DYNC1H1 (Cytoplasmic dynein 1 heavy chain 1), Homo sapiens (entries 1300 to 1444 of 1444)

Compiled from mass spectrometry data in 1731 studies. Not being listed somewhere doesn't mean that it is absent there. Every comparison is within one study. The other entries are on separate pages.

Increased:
- diabetic kidney disease vs non-diseased kidney, in formalin-fixed paraffin-embedded kidney explant tissue from humans: 1.9-fold (n=5)
- severe alcohol-related hepatitis vs healthy liver, in RIPA-soluble protein fraction of human liver tissue: 2-fold (n=11)
- alcohol-related cirrhosis vs healthy liver, in RIPA-soluble protein fraction of human liver tissue: 2.3-fold (n=11)
- day 15 of differentiation vs day 0, wild type, in human LUHMES cells differentiated towards neurons in culture: 3.8-fold (n=3)
- TGF-β1 (10 days) vs untreated, in human MCF10A cells: 1.3-fold (n=2)
- long-term estrogen-deprived (LTED) cells in their own estrogen-free medium vs parental cells in normal medium, in human MCF7 breast cancer cells: 1.5-fold (n=3)
- long-term estrogen deprivation vs parental regular medium, in human MCF7 breast cancer cells: 1.6-fold (n=3)
- CPYPP (10 µM, 24 h) vs untreated, in human MDA-MB-435 cells: 1.8-fold (n=2)
- 3D neurosphere culture vs 2D monolayer culture, in iPSC-derived neural stem cells from human donors: 1.5-fold (n=5)
- day 21 neural stem cells vs day 0 iPSCs, in 3D neural stem cell spheroids derived from human SBAD2 iPSCs by neural induction vs human SBAD2 induced pluripotent stem cells: 1.8-fold (n=5)
- PC3 prostate cancer cells vs benign RWPE-1 cells, both in MEM, in human PC3 prostate cancer cells vs human RWPE-1 benign prostate epithelial cells: 1.5-fold (n=3)
- prostate cancer (all five grades pooled) vs benign prostatic hyperplasia, in prostate tissue from men after radical prostatectomy: 1.7-fold (n=5)
- day 8 vs day 0 of neuronal induction, 2D culture, in human ReNcell neural stem cells differentiated into neurons: 1.5-fold (n=2)
- day 18 vs day 0 of neuronal induction, 2D culture, in human ReNcell neural stem cells differentiated into neurons: 1.6-fold (n=2)
- day 8 vs day 0 of neuronal induction, 3D culture, in human ReNcell neural stem cells differentiated into neurons: 1.5-fold (n=2)
- day 18 vs day 0 of neuronal induction, 3D culture, in human ReNcell neural stem cells differentiated into neurons: 1.6-fold (n=2)
- palbociclib alone (enlarged) vs palbociclib plus Torin1 for 6 days, in human RPE1 cells arrested in G1 with palbociclib: 1.5-fold (n=3)
- enlarged cells vs contact-inhibited cells, both in palbociclib for 6 days, in human RPE1 cells arrested in G1 with palbociclib: 1.5-fold (n=3)
- psoriatic lesional skin vs healthy skin, in skin biopsies of human volunteers and psoriasis patients: 1.8-fold (n=5)
- 2 days after wounding vs 1 day after wounding, in full-thickness skin biopsies from leg wounds of healthy older adults: 1.5-fold (n=14)
- 7 days after wounding vs 1 day after wounding, in full-thickness skin biopsies from leg wounds of healthy older adults: 1.5-fold (n=14)
- TNF plus cycloheximide (4 h) vs before treatment, in culture supernatant of human THP-1 cells: 2.9-fold (n=4)
- TNF plus cycloheximide (24 h) vs before treatment, in culture supernatant of human THP-1 cells: 1.7-fold (n=4)
- U266 EVs vs MM.1s EVs, in extracellular vesicles from human U266 multiple myeloma cells vs extracellular vesicles from human MM.1s multiple myeloma cells: 5.5-fold (n=3)
- TNF plus Smac mimetic plus IDN-6556 (7 h) vs untreated, in culture supernatant of human U937 cells: 2.4-fold (n=4)
- IDN-6556 added to TNF plus Smac mimetic (7 h), in culture supernatant of human U937 cells: 1.9-fold (n=4)

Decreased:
- SARS-CoV-2 infection vs mock, in primary human brain astrocytes cultured from healthy cortical tissue: 1.4-fold (n=3)
- HIV-1 and SARS-CoV-2 co-infection vs mock, in primary human brain astrocytes cultured from healthy cortical tissue: 1.5-fold (n=3)
- ARDS vs healthy control, in sorted CD14++CD16- classical blood monocytes of adults: 1.7-fold (n=4)
- c9+FTLD-TDP vs healthy control, in brain tissue from human donors: 1.6-fold (n=10)
- 3D bioreactor vs 2D plate culture, supermeres, in conditioned medium of human DiFi colorectal cancer cells: quantified only in Supermere 2D (n=3)
- narciclasine (24 h) vs DMSO, in human HMC3 microglial cells: 1.5-fold (n=3)
- poliovirus (4 h) vs mock, in polysomes isolated from human Huh7 cells: 2.6-fold (n=3)
- day 7 vs day 0 of differentiation, in human imBMEP-A immortalized bone marrow erythroid progenitor cells: 1.8-fold (n=8)
- day 1 vs day 0 of neuronal differentiation, in H9 human embryonic stem cells differentiating into induced neurons by NGN2 induction: 1.3-fold (n=2)
- iPSC 201B7 vs parental dermal fibroblasts, in human induced pluripotent stem cells 201B7 vs human dermal fibroblasts HDF1388 in culture: 1.9-fold (n=3)
- aneurysm tissue without thrombus vs control aorta, in infrarenal abdominal aorta tissue from human adults: 1.7-fold (n=5)
- day 7 of differentiation vs day 0 iPSCs, in human Ff-I01 iPSCs differentiated into hepatocyte-like cells in 2D culture: 2.5-fold (n=3)
- day 9 of differentiation vs day 0 iPSCs, in human Ff-I01 iPSCs differentiated into hepatocyte-like cells in 2D culture: 1.6-fold (n=3)
- day 11 of differentiation vs day 0 iPSCs, in human Ff-I01 iPSCs differentiated into hepatocyte-like cells in 2D culture: 1.4-fold (n=3)
- day 13 of differentiation vs day 0 iPSCs, in human Ff-I01 iPSCs differentiated into hepatocyte-like cells in 2D culture: 1.4-fold (n=3); this study has 2 more such comparisons
- chronic BRAF-inhibitor resistant vs parental, both DMSO-treated, in human K029A melanoma cells: 2.2-fold (n=3)
- MYLIP knockdown vs non-targeting control, in lysosomes isolated by Lyso-IP from human K562 CRISPRi cells (total lysosomal extract): 1.4-fold (n=3)
- ATP6V1E1 knockdown vs non-targeting control, in lysosomes isolated by Lyso-IP from human K562 CRISPRi cells (total lysosomal extract): 1.4-fold (n=3)
- differentiation day 3 (72 h) vs proliferating myoblasts (day -1), in immortalized human KM155C25 skeletal muscle satellite cells: 1.3-fold (n=3)
- differentiation day 4 (96 h) vs proliferating myoblasts (day -1), in immortalized human KM155C25 skeletal muscle satellite cells: 1.4-fold (n=3)
- interferon gamma (M1 polarisation) vs M-CSF-only control, in surface proteins of human monocyte-derived macrophages differentiated in culture from CD14+ blood monocytes: 1.7-fold (n=2)
- CREB knockdown vs control, in human neuroblastoma cells: 2-fold (n=3)
- oxaliplatin vs untreated, both with scramble siRNA, in human SW620 colorectal cancer cells: 1.7-fold (n=3)
- oxaliplatin vs untreated, both with OGT knockdown, in human SW620 colorectal cancer cells: 1.6-fold (n=3)
- H2O2 (60 min) vs untreated, in chromatin fraction of human U2OS cells: 1.7-fold (n=4)
- TBXT-inhibiting DARPin D4 vs control DARPin E3_5, both with non-targeting sgRNA, in human UM-Chor1 chordoma cells expressing Cas9: 1.6-fold (n=3)
- TBXT-inhibiting DARPin D4 vs control DARPin E3_5, both with IGFBP3 knockout, in human UM-Chor1 chordoma cells expressing Cas9: 1.7-fold (n=3)
- reconditioning with whole blood vs decellularized, in tissue-engineered human veins: 1.3-fold (n=15)
- osteoblastic vs osteolytic prostate cancer bone metastasis, in decalcified lumbar vertebral cancellous bone from human cadavers: 1.6-fold (n=14)

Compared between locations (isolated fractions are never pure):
- embryonal carcinoma cells vs foreskin fibroblasts, in Homo sapiens: 2.2-fold lower (n=3)
- adipocyte-fraction EVs vs stromal vascular fraction EVs, in Homo sapiens extracellular vesicles: 1.8-fold lower (n=11)
- anion exchange early peak vs protein extract, in guanidine-HCl extracts of thoracic aortic aneurysm tissue from patients: 41-fold lower (n=3)
- anion exchange late peak vs protein extract, in guanidine-HCl extracts of thoracic aortic aneurysm tissue from patients: 8-fold lower (n=4)
- EV-rich SEC fraction vs bulk protein SEC fraction, in Homo sapiens ascites: 11-fold higher (n=12)
- density fraction 4 (endo-lysosomal-enriched EVs) vs fraction 1 (plasma membrane-enriched EVs), in extracellular vesicles isolated by density gradient from postmortem brain tissue of individuals with Alzheimer's disease: 2.2-fold higher (n=8)
- density fraction 8 vs fraction 1, in extracellular vesicles isolated by density gradient from postmortem brain tissue of individuals with Alzheimer's disease: 3.2-fold higher (n=5)
- P1 subpopulation vs unfractionated bulk sEVs, in Homo sapiens cardiac progenitor cells extracellular vesicles: 1.8-fold lower (n=4)
- P3 subpopulation vs unfractionated bulk sEVs, in Homo sapiens cardiac progenitor cells extracellular vesicles: 1.7-fold higher (n=4)
- P1 vs P2 subpopulation, in small extracellular vesicles from human cardiac progenitor cell cultures, SEC-separated: 1.8-fold lower (n=4)
- P3 vs P2 subpopulation, in small extracellular vesicles from human cardiac progenitor cell cultures, SEC-separated: 1.6-fold higher (n=4)
- nucleus vs cytosol, resting cells, in Homo sapiens CD4+ T cells: 3.3-fold lower (n=3)
- membrane/organelle fraction vs cytosol, resting cells, in Homo sapiens CD4+ T cells: 3.5-fold lower (n=3)
- isolated cerebral vessels vs bulk cortical tissue, in cortical brain tissue of healthy adult humans: 2.1-fold lower (n=4)
- DCX-YFP high vs DCX-YFP negative cells, time point 1, in FACS-sorted cells from human cerebral organoids carrying a DCX-YFP reporter: 2.7-fold higher (n=3)
- nucleus vs cytoplasm in mock-infected cells, in Homo sapiens cultured cells: 9.6-fold lower (n=4)
- exomeres vs extracellular vesicle pellet, 2D culture, in conditioned medium of human DiFi colorectal cancer cells: 2.4-fold lower (n=3)
- supermeres vs extracellular vesicle pellet, 2D culture, in conditioned medium of human DiFi colorectal cancer cells: 30-fold lower (n=3)
- exomeres vs extracellular vesicle pellet, 3D culture, in conditioned medium of human DiFi colorectal cancer cells: 3.7-fold lower (n=3)
- supermeres vs extracellular vesicle pellet, 3D culture, in conditioned medium of human DiFi colorectal cancer cells: quantified only in EV pellet 3D (n=3)
- embryonic stem cells vs foreskin fibroblasts, in Homo sapiens: 1.8-fold lower (n=3)
- fibroblasts vs iPSCs, in Homo sapiens: 1.8-fold higher (n=3)
- foreskin fibroblasts vs H9 embryonic stem cells, in Homo sapiens: 1.3-fold higher (n=3)
- foreskin fibroblasts vs HS980 embryonic stem cells, in Homo sapiens: 1.6-fold higher (n=3)
- nuclear vs cytoplasmic fraction, mock-infected, in Homo sapiens foreskin fibroblasts: 3.6-fold lower (n=3)
- immortalized HCMEC/D3 cells vs primary HBMVEC, in Homo sapiens: 1.5-fold lower (n=3)
- nuclear fraction vs cytoplasmic fraction, in Homo sapiens HEK293F cells: 2.3-fold lower (n=4)
- hepatic stellate cells vs hepatocytes, in Homo sapiens: 4.2-fold higher (n=3)
- HT-29 cells vs iPSCs, in Homo sapiens: 1.5-fold lower (n=3)
- HUVECs vs iPSCs, in Homo sapiens: 2-fold higher (n=3)
- KURAMOCHI vs OVSAHO cells, in Homo sapiens: 1.5-fold higher (n=6)
- liver sinusoidal endothelial cells vs hepatocytes, in Homo sapiens: 3.6-fold higher (n=3)
- low-density vs normal-density neutrophils, both after surgery, in Homo sapiens: 1.6-fold lower (n=4)
- MoVes vs small EVs, in extracellular vesicles from human MDA-MB-231 breast cancer cells: 2.9-fold lower (n=3)
- extracellular vesicle fraction vs soluble factor fraction, in serum-free conditioned medium of human MRC5 lung fibroblasts: 2.5-fold higher (n=5)
- nucleus vs whole cell input, in human neural stem cells: 2.6-fold lower (n=4)
- nucleus vs cytosol, in human neural stem cells: 3.2-fold lower (n=4)
- hSYN1::dTomato+ neurons vs SOX2::EGFP+ progenitors at day 40, in Homo sapiens: 1.7-fold higher (n=3)
- hSYN1::dTomato+ neurons vs SOX2::EGFP+ progenitors at day 60, in Homo sapiens: 1.3-fold higher (n=3)
- PC3 vs 22RV1 cells, both vehicle controls in full medium, in Homo sapiens: 4-fold higher (n=2)
- SCC-25 cells vs HSC-6 cells, in Homo sapiens: 1.7-fold lower (n=3)
- tumor cell compartment vs stroma compartment, primary tumor, in Homo sapiens: 3-fold higher (n=12)
- small extracellular vesicles vs cell lysate, in human SW480 colorectal cancer cells: 1.7-fold higher (n=3)
- large extracellular vesicles vs cell lysate, in human SW480 colorectal cancer cells: 1.9-fold higher (n=3)
- small membrane-bound remnants vs cell lysate, in human SW480 colorectal cancer cells: 3.4-fold higher (n=3)
- small membrane-bound remnants vs cell lysate, in human SW620 colorectal cancer cells: 2.6-fold higher (n=3)
- extracellular vesicles vs whole cell lysate, in Homo sapiens trophectoderm stem cells: 2-fold higher (n=6)
- white matter vs cortex in control brain, in laser-microdissected formalin-fixed post-mortem human brain tissue: 1.6-fold higher (n=3)

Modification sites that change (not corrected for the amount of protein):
- K2033 acetylation (Q14204): MS-275 (3 µM, 24 h) vs untreated, in human HAP1 cells: 1.4-fold higher (n=3)
- K3252 acetylation (Q14204): HDAC3 knockout with catalytically inactive HDAC3 vs wild type, in human HAP1 cells: 1.8-fold lower (n=3)
- K3266 acetylation (Q14204): MS-275 (3 µM, 24 h) vs untreated, in human HAP1 cells: 1.6-fold higher (n=3)
- S1230 phosphorylation (Q14204): 10% serum (10 min) vs untreated, in human DLD-1 cells: 1.7-fold higher (n=4)
- S1230 phosphorylation (Q14204): glucagon vs vehicle, in human hepatocellular carcinoma cells, phosphopeptide-enriched: 5.8-fold higher (n=4)
- S2384 phosphorylation (Q14204): USP7 inhibitor (4 h) vs untreated, in human retinal pigment epithelial cells: 1.6-fold higher (n=2)
- S3857 phosphorylation (Q14204): 10% serum (10 min) vs untreated, in human ML-1 cells: 2.5-fold lower (n=4)
- S3917 phosphorylation (Q14204): 10% serum (10 min) vs untreated, in human ML-1 cells: 15-fold lower (n=4)
- S4162 phosphorylation (Q14204): 10% serum (10 min) vs untreated, in human BT-474 cells: 2.2-fold lower (n=4)
- S4162 phosphorylation (Q14204): USP7 inhibitor (2 h) vs untreated, in human retinal pigment epithelial cells: 1.7-fold higher (n=3)
- S4162 phosphorylation (Q14204): USP7 inhibitor (4 h) vs untreated, in human retinal pigment epithelial cells: 1.7-fold higher (n=2)
- S4162 phosphorylation (Q14204): okadaic acid vs untreated, in human retinal pigment epithelial cells: 1.5-fold higher (n=3)
- S4368 phosphorylation (Q14204): RICTOR shRNA vs scrambled shRNA, both not irradiated, in human ACHN kidney cancer cells with RICTOR shRNA vs human ACHN kidney cancer cells with scrambled shRNA: 2.2-fold lower (n=4)
- S4368 phosphorylation (Q14204): 30 min anti-IgM stimulation vs unstimulated, both with DMSO solvent, in human BL-2 Burkitt lymphoma cells: 1.4-fold higher (n=2)
- S4368 phosphorylation (Q14204): 10% serum (10 min) vs untreated, in human DLD-1 cells: 1.7-fold higher (n=4)
- S4368 phosphorylation (Q14204): MRTX1257 (24 h) vs DMSO, in human NCI-H358 lung cancer cells: 2.7-fold lower (n=4)
- S4368 phosphorylation (Q14204): 10% serum (10 min) vs untreated, in human HaCaT cells: 2-fold higher (n=4)
- S4368 phosphorylation (Q14204): activation for 15 min vs unstimulated, in human Jurkat T cells: 2.4-fold higher (n=3)
- S4368 phosphorylation (Q14204): activation for 6 h vs unstimulated, in human Jurkat T cells: 3.7-fold higher (n=3)
- S4368 phosphorylation (Q14204): activation for 18 h vs unstimulated, in human Jurkat T cells: 2.9-fold higher (n=3)
- S4368 phosphorylation (Q14204): copanlisib plus subasumstat (24 h) vs vehicle control (24 h), in human pancreatic ductal adenocarcinoma cells: 1.7-fold lower (n=3)
- S4368 phosphorylation (Q14204): DYRK1B-SFB overexpression (doxycycline, 36 h) vs DYRK1B control line, in human RPE1 epithelial cells: 1.4-fold higher (n=2)
- S4368 phosphorylation (Q14204): 2 µM rosiglitazone vs solvent control, in differentiated human SGBS adipocytes at day 12: 1.5-fold lower (n=4)
- S4368 phosphorylation (Q14204): differentiated adipocytes (solvent) vs preadipocytes, in differentiated human SGBS adipocytes at day 12 vs human SGBS preadipocytes: 1.9-fold higher (n=4)
- S4368 phosphorylation (Q14204): SCF (30 min) vs untreated, in human skin-derived mast cells cultured from skin: 8.2-fold higher (n=3)
- S4368 phosphorylation (Q14204): SCF (8 min) vs untreated, in human skin-derived mast cells cultured from skin: 2.8-fold higher (n=3)
- S4368 phosphorylation (Q14204): SCF (30 min) vs untreated, in human skin-derived mast cells cultured from foreskin tissue: 8.2-fold higher (n=3)
- S4368 phosphorylation (Q14204): LB-100 (4 µM, 12 h) vs untreated, in human SW-480 colorectal adenocarcinoma cells: 2.3-fold higher (n=4)
- S4370 phosphorylation (Q14204): 30 min anti-IgM stimulation vs unstimulated, both with DMSO solvent, in human BL-2 Burkitt lymphoma cells: 2.2-fold higher (n=2)
- S4370 phosphorylation (Q14204): MRTX1257 (24 h) vs DMSO, in human NCI-H358 lung cancer cells: 1.9-fold lower (n=4)
- S4370 phosphorylation (Q14204): MRTX1257 (72 h) vs DMSO, in human NCI-H358 lung cancer cells: 1.5-fold lower (n=4)
- S4370 phosphorylation (Q14204): DYRK1A(WT)-SFB overexpression vs parental, in human RPE-1 retinal pigment epithelial cells: 1.7-fold higher (n=4)
- S4370 phosphorylation (Q14204): kinase-dead DYRK1A(K188R)-SFB vs wild-type DYRK1A-SFB overexpression, in human RPE-1 retinal pigment epithelial cells: 1.4-fold lower (n=4)
- S4370 phosphorylation (Q14204): differentiated adipocytes (solvent) vs preadipocytes, in differentiated human SGBS adipocytes at day 12 vs human SGBS preadipocytes: quantified only in preadipocytes (n=4)
- T3081 phosphorylation (Q14204): USP7 inhibitor (2 h) vs untreated, in human retinal pigment epithelial cells: 1.6-fold higher (n=3)
- T3081 phosphorylation (Q14204): USP7 inhibitor (4 h) vs untreated, in human retinal pigment epithelial cells: 1.6-fold higher (n=2)
- T4160 phosphorylation (Q14204): USP7 inhibitor (2 h) vs untreated, in human retinal pigment epithelial cells: 1.6-fold higher (n=3)
- T4160 phosphorylation (Q14204): USP7 inhibitor (4 h) vs untreated, in human retinal pigment epithelial cells: 1.8-fold higher (n=2)
- T4369 phosphorylation (Q14204): copanlisib plus subasumstat (24 h) vs vehicle control (24 h), in human pancreatic ductal adenocarcinoma cells: 2.4-fold lower (n=3)
- Y3379 tyrosine phosphorylation (Q14204): 3-IB-PP1 (120 min) vs DMSO, in human TMD8 B-cell lymphoma cells expressing analog-sensitive CSK-T266G: 2.6-fold lower (n=2)
- Y3379 tyrosine phosphorylation (Q14204): CSK inhibitor (15 min) vs DMSO, in human TMD8 B-cell lymphoma cells: 1.7-fold lower (n=3)
- Y3379 tyrosine phosphorylation (Q14204): CSK inhibitor (120 min) vs DMSO, in human TMD8 B-cell lymphoma cells: 4.3-fold lower (n=3)